arfip1 – Arfaptin-1 isoform X1 in Danio rerio

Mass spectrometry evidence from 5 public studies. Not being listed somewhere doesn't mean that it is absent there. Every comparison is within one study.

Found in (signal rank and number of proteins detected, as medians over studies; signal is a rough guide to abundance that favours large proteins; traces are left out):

• PAC2 cells [#1800 of 6400 (1 study)]
• larval trunk [#2500 of 5700 (1 study)]
• sperm [#2300 of 4700 (1 study)]
• eye [#1900 of 2700 (1 study)]
• ventricle [#2900 of 5000 (1 study)]
• atrium [#3000 of 5300 (1 study)]

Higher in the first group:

• zebrafish PAC2 embryonic cell line cultured cells; day 14 (stationary phase) vs day 8 (exponential phase): 1.6-fold (n=4)
• zebrafish PAC2 embryonic cell line cultured cells; day 28 (late stationary phase) vs day 4 (early exponential phase): 3.7-fold (n=3)
• zebrafish PAC2 embryonic cell line cultured cells; day 18 (early stationary phase) vs day 7 (mid-exponential phase): 2.4-fold (n=3)